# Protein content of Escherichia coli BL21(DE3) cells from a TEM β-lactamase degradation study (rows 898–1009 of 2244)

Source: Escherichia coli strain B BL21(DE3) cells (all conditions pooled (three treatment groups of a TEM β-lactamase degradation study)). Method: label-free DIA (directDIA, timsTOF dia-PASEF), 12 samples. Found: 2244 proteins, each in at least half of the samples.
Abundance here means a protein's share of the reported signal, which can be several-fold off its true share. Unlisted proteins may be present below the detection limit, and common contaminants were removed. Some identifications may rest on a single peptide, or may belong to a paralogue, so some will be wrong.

{"gene_name": "apaH", "protein_id": "P05637", "name": "Bis(5'-nucleosyl)-tetraphosphatase [symmetrical]", "amount (ppm)": 95, "found_in": "12/12"}
{"gene_name": "ycaC", "protein_id": "P21367", "name": "Probable hydrolase YcaC", "amount (ppm)": 94, "found_in": "12/12"}
{"gene_name": "fimC", "protein_id": "P31697", "name": "Chaperone protein FimC", "amount (ppm)": 94, "found_in": "12/12"}
{"gene_name": "yciH", "protein_id": "P08245", "name": "Uncharacterized protein YciH", "amount (ppm)": 93, "found_in": "12/12"}
{"gene_name": "ycgN", "protein_id": "P0A8L5", "name": "UPF0260 protein YcgN", "amount (ppm)": 93, "found_in": "12/12"}
{"gene_name": "mfd", "protein_id": "P30958", "name": "Transcription-repair-coupling factor", "amount (ppm)": 93, "found_in": "12/12"}
{"gene_name": "racR", "protein_id": "P76062", "name": "DNA-binding transcriptional repressor RacR", "amount (ppm)": 93, "found_in": "12/12"}
{"gene_name": "slt", "protein_id": "P0AGC3", "name": "Soluble lytic murein transglycosylase", "amount (ppm)": 92, "found_in": "12/12"}
{"gene_name": "corC", "protein_id": "P0AE78", "name": "Magnesium and cobalt efflux protein CorC", "amount (ppm)": 92, "found_in": "12/12"}
{"gene_name": "nudF", "protein_id": "Q93K97", "name": "ADP-ribose pyrophosphatase", "amount (ppm)": 92, "found_in": "12/12"}
{"gene_name": "grxA", "protein_id": "P68688", "name": "Glutaredoxin 1", "amount (ppm)": 92, "found_in": "12/12"}
{"gene_name": "apaG", "protein_id": "P62672", "name": "Protein ApaG", "amount (ppm)": 92, "found_in": "12/12"}
{"gene_name": "pheA", "protein_id": "P0A9J8", "name": "Bifunctional chorismate mutase/prephenate dehydratase", "amount (ppm)": 92, "found_in": "12/12"}
{"gene_name": "nagA", "protein_id": "P0AF18", "name": "N-acetylglucosamine-6-phosphate deacetylase", "amount (ppm)": 91, "found_in": "12/12"}
{"gene_name": "ycgM", "protein_id": "P76004", "name": "Oxaloacetate tautomerase YcgM", "amount (ppm)": 91, "found_in": "12/12"}
{"gene_name": "nagC", "protein_id": "P0AF20", "name": "DNA-binding transcriptional dual regulator NagC", "amount (ppm)": 91, "found_in": "12/12"}
{"gene_name": "rihA", "protein_id": "P41409", "name": "Pyrimidine-specific ribonucleoside hydrolase RihA", "amount (ppm)": 90, "found_in": "12/12"}
{"gene_name": "rluC", "protein_id": "P0AA39", "name": "Ribosomal large subunit pseudouridine synthase C", "amount (ppm)": 90, "found_in": "12/12"}
{"gene_name": "dadX", "protein_id": "P29012", "name": "Alanine racemase, catabolic", "amount (ppm)": 90, "found_in": "12/12"}
{"gene_name": "ribD", "protein_id": "P25539", "name": "Riboflavin biosynthesis protein RibD", "amount (ppm)": 90, "found_in": "12/12"}
{"gene_name": "sfsA", "protein_id": "P0A823", "name": "Sugar fermentation stimulation protein A", "amount (ppm)": 89, "found_in": "12/12"}
{"gene_name": "cysM", "protein_id": "P16703", "name": "Cysteine synthase B", "amount (ppm)": 88, "found_in": "12/12"}
{"gene_name": "hemE", "protein_id": "P29680", "name": "Uroporphyrinogen decarboxylase", "amount (ppm)": 88, "found_in": "12/12"}
{"gene_name": "yaiA", "protein_id": "P0AAN5", "name": "Uncharacterized protein YaiA", "amount (ppm)": 88, "found_in": "12/12"}
{"gene_name": "yjjA", "protein_id": "P18390", "name": "Uncharacterized protein YjjA", "amount (ppm)": 88, "found_in": "12/12"}
{"gene_name": "mak", "protein_id": "P23917", "name": "Fructokinase", "amount (ppm)": 87, "found_in": "12/12"}
{"gene_name": "murF", "protein_id": "P11880", "name": "UDP-N-acetylmuramoyl-tripeptide--D-alanyl-D-alanine ligase", "amount (ppm)": 87, "found_in": "12/12"}
{"gene_name": "yqiA", "protein_id": "P0A8Z7", "name": "Esterase YqiA", "amount (ppm)": 87, "found_in": "12/12"}
{"gene_name": "rimI", "protein_id": "P0A944", "name": "[Ribosomal protein bS18]-alanine N-acetyltransferase", "amount (ppm)": 87, "found_in": "12/12"}
{"gene_name": "yccJ", "protein_id": "P0AB14", "name": "Uncharacterized protein YccJ", "amount (ppm)": 87, "found_in": "12/12"}
{"gene_name": "tusE", "protein_id": "P0AB18", "name": "Sulfurtransferase TusE", "amount (ppm)": 87, "found_in": "12/12"}
{"gene_name": "dnaJ", "protein_id": "P08622", "name": "Chaperone protein DnaJ", "amount (ppm)": 86, "found_in": "12/12"}
{"gene_name": "mdoB", "protein_id": "P39401", "name": "Phosphoglycerol transferase I", "amount (ppm)": 86, "found_in": "12/12"}
{"gene_name": "ibpA", "protein_id": "P0C054", "name": "Small heat shock protein IbpA", "amount (ppm)": 86, "found_in": "12/12"}
{"gene_name": "alr", "protein_id": "P0A6B4", "name": "Alanine racemase, biosynthetic", "amount (ppm)": 86, "found_in": "12/12"}
{"gene_name": "cysH", "protein_id": "P17854", "name": "Phosphoadenosine 5'-phosphosulfate reductase", "amount (ppm)": 85, "found_in": "12/12"}
{"gene_name": "gpr", "protein_id": "Q46851", "name": "L-glyceraldehyde 3-phosphate reductase", "amount (ppm)": 85, "found_in": "12/12"}
{"gene_name": "carA", "protein_id": "P0A6F1", "name": "Carbamoyl phosphate synthase small chain", "amount (ppm)": 85, "found_in": "12/12"}
{"gene_name": "srkA", "protein_id": "P0C0K3", "name": "Stress response kinase A", "amount (ppm)": 85, "found_in": "12/12"}
{"gene_name": "waaF", "protein_id": "P37692", "name": "Lipopolysaccharide heptosyltransferase 2", "amount (ppm)": 85, "found_in": "12/12"}
{"gene_name": "rpmB", "protein_id": "P0A7M2", "name": "Large ribosomal subunit protein bL28", "amount (ppm)": 85, "found_in": "12/12"}
{"gene_name": "rnr", "protein_id": "P21499", "name": "Ribonuclease R", "amount (ppm)": 84, "found_in": "12/12"}
{"gene_name": "purH", "protein_id": "P15639", "name": "Bifunctional purine biosynthesis protein PurH", "amount (ppm)": 84, "found_in": "12/12"}
{"gene_name": "pdxI", "protein_id": "P25906", "name": "Pyridoxine 4-dehydrogenase", "amount (ppm)": 84, "found_in": "12/12"}
{"gene_name": "yfcE", "protein_id": "P67095", "name": "Phosphodiesterase YfcE", "amount (ppm)": 84, "found_in": "12/12"}
{"gene_name": "slyB", "protein_id": "P0A905", "name": "Outer membrane lipoprotein SlyB", "amount (ppm)": 84, "found_in": "12/12"}
{"gene_name": "cyaY", "protein_id": "P27838", "name": "Iron-sulfur cluster assembly protein CyaY", "amount (ppm)": 84, "found_in": "12/12"}
{"gene_name": "lpxD", "protein_id": "P21645", "name": "UDP-3-O-(3-hydroxymyristoyl)glucosamine N-acyltransferase", "amount (ppm)": 83, "found_in": "12/12"}
{"gene_name": "hflX", "protein_id": "P25519", "name": "GTPase HflX", "amount (ppm)": 83, "found_in": "12/12"}
{"gene_name": "garD", "protein_id": "P39829", "name": "Galactarate dehydratase (L-threo-forming)", "amount (ppm)": 83, "found_in": "12/12"}
{"gene_name": "gluQ", "protein_id": "P27305", "name": "Glutamyl-Q tRNA(Asp) synthetase", "amount (ppm)": 83, "found_in": "12/12"}
{"gene_name": "recR", "protein_id": "P0A7H6", "name": "Recombination protein RecR", "amount (ppm)": 83, "found_in": "12/12"}
{"gene_name": "rhlE", "protein_id": "P25888", "name": "ATP-dependent RNA helicase RhlE", "amount (ppm)": 82, "found_in": "12/12"}
{"gene_name": "fucI", "protein_id": "P69922", "name": "L-fucose isomerase", "amount (ppm)": 82, "found_in": "12/12"}
{"gene_name": "fecB", "protein_id": "P15028", "name": "Fe(3+) dicitrate-binding periplasmic protein FecB", "amount (ppm)": 82, "found_in": "12/12"}
{"gene_name": "tesB", "protein_id": "P0AGG2", "name": "Acyl-CoA thioesterase 2", "amount (ppm)": 81, "found_in": "12/12"}
{"gene_name": "nagE", "protein_id": "P09323", "name": "PTS system N-acetylglucosamine-specific EIICBA component", "amount (ppm)": 81, "found_in": "12/12"}
{"gene_name": "trhO", "protein_id": "P24188", "name": "tRNA uridine(34) hydroxylase", "amount (ppm)": 81, "found_in": "12/12"}
{"gene_name": "yiiQ", "protein_id": "P32160", "name": "Uncharacterized protein YiiQ", "amount (ppm)": 81, "found_in": "12/12"}
{"gene_name": "malY", "protein_id": "P23256", "name": "Protein MalY", "amount (ppm)": 81, "found_in": "12/12"}
{"gene_name": "aroH", "protein_id": "P00887", "name": "Phospho-2-dehydro-3-deoxyheptonate aldolase, Trp-sensitive", "amount (ppm)": 81, "found_in": "12/12"}
{"gene_name": "ampH", "protein_id": "P0AD70", "name": "D-alanyl-D-alanine-carboxypeptidase/endopeptidase AmpH", "amount (ppm)": 81, "found_in": "12/12"}
{"gene_name": "nudB", "protein_id": "P0AFC0", "name": "Dihydroneopterin triphosphate diphosphatase", "amount (ppm)": 80, "found_in": "12/12"}
{"gene_name": "yqaB", "protein_id": "P77475", "name": "Fructose-1-phosphate phosphatase YqaB", "amount (ppm)": 80, "found_in": "10/12"}
{"gene_name": "murI", "protein_id": "P22634", "name": "Glutamate racemase", "amount (ppm)": 80, "found_in": "12/12"}
{"gene_name": "uspG", "protein_id": "P39177", "name": "Universal stress protein UP12", "amount (ppm)": 80, "found_in": "12/12"}
{"gene_name": "mscK", "protein_id": "P77338", "name": "Mechanosensitive channel MscK", "amount (ppm)": 80, "found_in": "12/12"}
{"gene_name": "bamC", "protein_id": "P0A903", "name": "Outer membrane protein assembly factor BamC", "amount (ppm)": 79, "found_in": "12/12"}
{"gene_name": "fecA", "protein_id": "P13036", "name": "Fe(3+) dicitrate transport protein FecA", "amount (ppm)": 79, "found_in": "12/12"}
{"gene_name": "cpdA", "protein_id": "P0AEW4", "name": "3',5'-cyclic adenosine monophosphate phosphodiesterase CpdA", "amount (ppm)": 79, "found_in": "12/12"}
{"gene_name": "rdgC", "protein_id": "P36767", "name": "Recombination-associated protein RdgC", "amount (ppm)": 79, "found_in": "12/12"}
{"gene_name": "mlaA", "protein_id": "P76506", "name": "Intermembrane phospholipid transport system lipoprotein MlaA", "amount (ppm)": 79, "found_in": "12/12"}
{"gene_name": "cysD", "protein_id": "P21156", "name": "Sulfate adenylyltransferase subunit 2", "amount (ppm)": 79, "found_in": "12/12"}
{"gene_name": "gutQ", "protein_id": "P17115", "name": "Arabinose 5-phosphate isomerase GutQ", "amount (ppm)": 78, "found_in": "12/12"}
{"gene_name": "yqjH", "protein_id": "Q46871", "name": "NADPH-dependent ferric-chelate reductase", "amount (ppm)": 78, "found_in": "12/12"}
{"gene_name": "erfK", "protein_id": "P39176", "name": "Probable L,D-transpeptidase ErfK/SrfK", "amount (ppm)": 77, "found_in": "12/12"}
{"gene_name": "pdxJ", "protein_id": "P0A794", "name": "Pyridoxine 5'-phosphate synthase", "amount (ppm)": 77, "found_in": "12/12"}
{"gene_name": "rluE", "protein_id": "P75966", "name": "Ribosomal large subunit pseudouridine synthase E", "amount (ppm)": 77, "found_in": "12/12"}
{"gene_name": "ybgI", "protein_id": "P0AFP6", "name": "GTP cyclohydrolase 1 type 2 homolog", "amount (ppm)": 76, "found_in": "12/12"}
{"gene_name": "ybjX", "protein_id": "P75829", "name": "Uncharacterized protein YbjX", "amount (ppm)": 76, "found_in": "12/12"}
{"gene_name": "pcnB", "protein_id": "P0ABF1", "name": "Poly(A) polymerase I", "amount (ppm)": 76, "found_in": "12/12"}
{"gene_name": "poxB", "protein_id": "P07003", "name": "Pyruvate dehydrogenase [ubiquinone]", "amount (ppm)": 76, "found_in": "12/12"}
{"gene_name": "speD", "protein_id": "P0A7F6", "name": "S-adenosylmethionine decarboxylase proenzyme", "amount (ppm)": 75, "found_in": "12/12"}
{"gene_name": "pyrE", "protein_id": "P0A7E3", "name": "Orotate phosphoribosyltransferase", "amount (ppm)": 75, "found_in": "12/12"}
{"gene_name": "trmB", "protein_id": "P0A8I5", "name": "tRNA (guanine-N(7)-)-methyltransferase", "amount (ppm)": 75, "found_in": "12/12"}
{"gene_name": "zapD", "protein_id": "P36680", "name": "Cell division protein ZapD", "amount (ppm)": 75, "found_in": "12/12"}
{"gene_name": "amiB", "protein_id": "P26365", "name": "N-acetylmuramoyl-L-alanine amidase AmiB", "amount (ppm)": 75, "found_in": "12/12"}
{"gene_name": "slp", "protein_id": "P37194", "name": "Outer membrane protein Slp", "amount (ppm)": 74, "found_in": "12/12"}
{"gene_name": "lsrB", "protein_id": "P76142", "name": "Autoinducer 2-binding protein LsrB", "amount (ppm)": 73, "found_in": "12/12"}
{"gene_name": "yeaO", "protein_id": "P76243", "name": "Uncharacterized protein YeaO", "amount (ppm)": 73, "found_in": "12/12"}
{"gene_name": "ycbB", "protein_id": "P22525", "name": "Probable L,D-transpeptidase YcbB", "amount (ppm)": 72, "found_in": "12/12"}
{"gene_name": "lpxC", "protein_id": "P0A725", "name": "UDP-3-O-acyl-N-acetylglucosamine deacetylase", "amount (ppm)": 72, "found_in": "12/12"}
{"gene_name": "yqjG", "protein_id": "P42620", "name": "Glutathionyl-hydroquinone reductase YqjG", "amount (ppm)": 72, "found_in": "12/12"}
{"gene_name": "ybjP", "protein_id": "P75818", "name": "Uncharacterized lipoprotein YbjP", "amount (ppm)": 71, "found_in": "12/12"}
{"gene_name": "gcvH", "protein_id": "P0A6T9", "name": "Glycine cleavage system H protein", "amount (ppm)": 71, "found_in": "12/12"}
{"gene_name": "srlE", "protein_id": "P56580", "name": "PTS system glucitol/sorbitol-specific EIIB component", "amount (ppm)": 71, "found_in": "12/12"}
{"gene_name": "ydcS", "protein_id": "P76108", "name": "Bifunctional polyhydroxybutyrate synthase / ABC transporter periplasmic binding protein", "amount (ppm)": 71, "found_in": "12/12"}
{"gene_name": "yhhW", "protein_id": "P46852", "name": "Quercetin 2,3-dioxygenase", "amount (ppm)": 70, "found_in": "12/12"}
{"gene_name": "proC", "protein_id": "P0A9L8", "name": "Pyrroline-5-carboxylate reductase", "amount (ppm)": 70, "found_in": "12/12"}
{"gene_name": "ilvE", "protein_id": "P0AB80", "name": "Branched-chain-amino-acid aminotransferase", "amount (ppm)": 70, "found_in": "12/12"}
{"gene_name": "pcm", "protein_id": "P0A7A5", "name": "Protein-L-isoaspartate O-methyltransferase", "amount (ppm)": 70, "found_in": "12/12"}
{"gene_name": "rnd", "protein_id": "P09155", "name": "Ribonuclease D", "amount (ppm)": 70, "found_in": "12/12"}
{"gene_name": "cohE", "protein_id": "P75974", "name": "Prophage repressor CohE", "amount (ppm)": 70, "found_in": "12/12"}
{"gene_name": "asnA", "protein_id": "P00963", "name": "Aspartate--ammonia ligase", "amount (ppm)": 70, "found_in": "12/12"}
{"gene_name": "yjgR", "protein_id": "P39342", "name": "Uncharacterized protein YjgR", "amount (ppm)": 70, "found_in": "12/12"}
{"gene_name": "pliG", "protein_id": "P76002", "name": "Inhibitor of g-type lysozyme", "amount (ppm)": 70, "found_in": "12/12"}
{"gene_name": "fadR", "protein_id": "P0A8V6", "name": "Fatty acid metabolism regulator protein", "amount (ppm)": 69, "found_in": "12/12"}
{"gene_name": "purU", "protein_id": "P37051", "name": "Formyltetrahydrofolate deformylase", "amount (ppm)": 69, "found_in": "12/12"}
{"gene_name": "proB", "protein_id": "P0A7B5", "name": "Glutamate 5-kinase", "amount (ppm)": 69, "found_in": "12/12"}
{"gene_name": "ansA", "protein_id": "P0A962", "name": "L-asparaginase 1", "amount (ppm)": 69, "found_in": "12/12"}
{"gene_name": "osmE", "protein_id": "P0ADB1", "name": "Osmotically-inducible putative lipoprotein OsmE", "amount (ppm)": 69, "found_in": "12/12"}
{"gene_name": "gmhB", "protein_id": "P63228", "name": "D-glycero-beta-D-manno-heptose-1,7-bisphosphate 7-phosphatase", "amount (ppm)": 69, "found_in": "12/12"}